## Vitis vinifera VIT_03s0091g00740 – EGF-like calcium-binding domain-containing protein [D7SXR1]

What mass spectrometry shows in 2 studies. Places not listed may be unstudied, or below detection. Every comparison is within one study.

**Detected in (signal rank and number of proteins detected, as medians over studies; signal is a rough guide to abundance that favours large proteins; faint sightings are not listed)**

- leaf petiole (Vitis vinifera with Grapevine red blotch virus) [no. 340 of 4000 (1 study)]
- leaf petiole [no. 360 of 3900 (1 study)]

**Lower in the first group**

- berry mesocarp of Niagara Rosada grapevine | veraison vs pre-veraison | 2.6-fold (n=3)
- berry mesocarp of Niagara Rosada grapevine | post-veraison vs pre-veraison | 3.5-fold (n=3)